Calcineurin B homologous protein 1 (CHP1) in Bos taurus

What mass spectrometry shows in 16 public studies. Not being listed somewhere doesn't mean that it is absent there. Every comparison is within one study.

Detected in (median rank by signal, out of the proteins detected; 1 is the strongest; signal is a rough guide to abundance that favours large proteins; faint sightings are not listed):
• embryo  rank 410 of 1700 (1 study)
• 4-6 cell embryo  rank 470 of 1600 (1 study)
• milk somatic cells  rank 520 of 1500 (1 study)
• 8-12 cell embryo  rank 630 of 1600 (1 study)
• rumen epithelium  rank 930 of 3000 (1 study)
• granulosa cells  rank 1300 of 4100 (1 study)
• testis  rank 1300 of 4400 (1 study)
• cumulus cells  rank 940 of 2100 (1 study)
• soft palate epithelial cells (Bos taurus with Foot-and-mouth disease virus)  rank 1200 of 2400 (1 study)
• blastocyst  rank 1300 of 2200 (2 studies, 1200 to 1400)
• kidney  rank 2200 of 5200 (1 study)
• MDBK cells  rank 1800 of 3100 (1 study)
• MDBK cells (Bos taurus with Caprine alphaherpesvirus 1)  rank 1900 of 3100 (1 study)
• submandibular gland  rank 1900 of 3100 (1 study)
• arcuate nucleus  rank 2300 of 4300 (1 study)
• anterior pituitary  rank 2400 of 3800 (1 study)

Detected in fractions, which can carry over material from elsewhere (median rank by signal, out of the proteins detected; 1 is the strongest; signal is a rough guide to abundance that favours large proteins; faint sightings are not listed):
• rod outer segments, membranes  rank 740 of 2900 (1 study)

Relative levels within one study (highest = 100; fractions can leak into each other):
• ovarian cortex decellularized extracellular matrix 100, endometrium decellularized extracellular matrix 100, oviduct decellularized extracellular matrix 97, ovarian medulla decellularized extracellular matrix 46

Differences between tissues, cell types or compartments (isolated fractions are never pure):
• ovarian cortex vs ovarian medulla [Bos taurus decellularized extracellular matrix]: 2.2-fold higher (n=10)